# PE 16:1_20:4

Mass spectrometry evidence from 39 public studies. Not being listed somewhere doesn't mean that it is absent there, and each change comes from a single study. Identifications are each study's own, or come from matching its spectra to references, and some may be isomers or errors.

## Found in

- liver (Mus musculus); 4 studies
- blood plasma (Mus musculus); 3 studies
- MIA PaCa-2 cells (Homo sapiens); 2 studies
- Hep3B cells (Homo sapiens); 2 studies
- ear skin (Mus musculus); 2 studies
- heart (Mus musculus); 2 studies
- basal ganglia (Mus musculus); 2 studies
- cerebellum (Mus musculus); 2 studies
- cerebral cortex (Mus musculus); 2 studies
- hippocampus (Mus musculus); 2 studies
- hypothalamus (Mus musculus); 2 studies
- medulla (Mus musculus); 2 studies
- midbrain (Mus musculus); 2 studies
- olfactory bulb (Mus musculus); 2 studies
- pons (Mus musculus); 2 studies
- thalamus (Mus musculus); 2 studies
- CD8+ T cells (Mus musculus); 2 studies
- Abram cells (Canis lupus familiaris); 1 study
- Bliley cells (Canis lupus familiaris); 1 study
- CML6M cells (Canis lupus familiaris); 1 study
- CMT12 cells (Canis lupus familiaris); 1 study
- CMT27 cells (Canis lupus familiaris); 1 study
- CTAC cells (Canis lupus familiaris); 1 study
- Cindy-HSA cells (Canis lupus familiaris); 1 study
- D17 cells (Canis lupus familiaris); 1 study
- DH82 cells (Canis lupus familiaris); 1 study
- Den-HSA cells (Canis lupus familiaris); 1 study
- HMPOS cells (Canis lupus familiaris); 1 study
- Kinsey cells (Canis lupus familiaris); 1 study
- Moresco cells (Canis lupus familiaris); 1 study
- Nike cells (Canis lupus familiaris); 1 study
- OS24 cells (Canis lupus familiaris); 1 study
- OSA8 cells (Canis lupus familiaris); 1 study
- PARKS cells (Canis lupus familiaris); 1 study
- SB cells (Canis lupus familiaris); 1 study
- STSA-1 cells (Canis lupus familiaris); 1 study
- Tyler1 cells (Canis lupus familiaris); 1 study
- Tyler2 cells (Canis lupus familiaris); 1 study
- tongue (Homo sapiens); 1 study
- dedifferentiated liposarcoma cells (Homo sapiens); 1 study
- subcutaneous adipose tissue (Homo sapiens); 1 study
- visceral adipose tissue (Homo sapiens); 1 study
- A549 cells (Homo sapiens); 1 study
- A549 cells (Homo sapiens with Rickettsia parkeri); 1 study
- blood plasma (Homo sapiens); 1 study
- MDA-MB-231 cells (Homo sapiens); 1 study
- dorsolateral prefrontal cortex (Homo sapiens); 1 study
- HT-1080 cells (Homo sapiens); 1 study
- glioblastoma stem cells (Homo sapiens); 1 study
- C2C12 cells (Mus musculus); 1 study
- adrenal gland (Mus musculus); 1 study
- brain (Mus musculus); 1 study
- brown adipose tissue (Mus musculus); 1 study
- skeletal muscle (Mus musculus); 1 study
- testis (Mus musculus); 1 study
- retina (Mus musculus); 1 study
- lung airways (Mus musculus); 1 study
- adipose tissue (Mus musculus); 1 study
- inguinal adipose tissue (Mus musculus); 1 study
- perigonadal adipose tissue (Mus musculus); 1 study
- KPC cells (Mus musculus); 1 study
- tumor allograft (Mus musculus); 1 study
- heart ventricle (Mus musculus); 1 study
- liver tumor (Mus musculus); 1 study
- bone marrow-derived macrophages (Mus musculus); 1 study
- kidney (Rattus norvegicus); 1 study
- liver (Rattus norvegicus); 1 study
- brown adipose tissue (Rattus norvegicus); 1 study
- optic chiasm (Xenopus laevis); 1 study

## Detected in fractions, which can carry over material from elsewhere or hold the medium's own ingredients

- skeletal muscle, mitochondria (Homo sapiens); 1 study
- skeletal muscle, mitochondria (Mus musculus); 1 study
- kidney cortex, mitochondria (Rattus norvegicus); 1 study

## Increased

- bone marrow-derived macrophages from mice; LPS plus IFNγ vs untreated: 3.4-fold (n=4)
- ventricles of 26-week-old female mice; dilated cardiomyopathy vs non-transgenic, both on standard chow: 1.5-fold (n=8)
- ventricles of 26-week-old female mice; alkylglycerol diet vs standard chow, in dilated cardiomyopathy: 1.6-fold (n=7)
- human MDA-MB-231 breast cancer cells; 1 µM RSL3 (6 h) vs DMSO: 1.6-fold (n=3)

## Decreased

- blood plasma of adult male FVB/N mice; swim training (4 weeks) vs non-swimming: 1.6-fold (n=6)
- blood plasma of 26-week-old female mice; alkylglycerol diet vs standard chow, in dilated cardiomyopathy: 2.3-fold (n=7)
- blood plasma of 26-week-old male mice; alkylglycerol diet vs standard chow, in dilated cardiomyopathy: 1.6-fold (n=8)
- blood plasma of adult male FVB/NJ mice; streptozotocin-induced diabetes (16 weeks) vs non-diabetic vehicle: 9.5-fold (n=6)
- brain of 8-10 week old male C57BL/6J mice; Fads2 knockout vs wild type: 2.5-fold (n=3)
- brown adipose tissue of 8-10 week old male C57BL/6J mice; Fads2 knockout vs wild type: 2.7-fold (n=3)
- activated splenic naive CD8+ T cells from male C57BL/6J mice, cultured with anti-CD3, anti-CD28 and IL-2 for 24 h; G6pd knockout vs G6pd control: 3.4-fold (n=3)
- ear skin of 8-10 week old male C57BL/6J mice; Fads2 knockout vs wild type: 2.7-fold (n=3)
- ear skin of mice at 10 weeks of age; Spade vs wild type at 10 weeks: 2.2-fold (n=3)
- human RKI1 patient-derived glioblastoma stem cells; CMPD1 (25 µM, 14 days) persister cells vs untreated parent cells: 3-fold (n=3)
- human Hep3B cells expressing wild-type PNPLA3; oleic acid (24 h) vs basal medium, in wild-type PNPLA3 cells: 4.3-fold (n=12)
- human Hep3B cells expressing PNPLA3(I148M); oleic acid (24 h) vs basal medium, in PNPLA3(I148M) cells: 5.4-fold (n=12)
- human MiaPaCa2 pancreatic cancer cells; gemcitabine-resistant vs control: 2.1-fold (n=3)
- testis of 8-10 week old male C57BL/6J mice; Fads2 knockout vs wild type: 3.4-fold (n=3)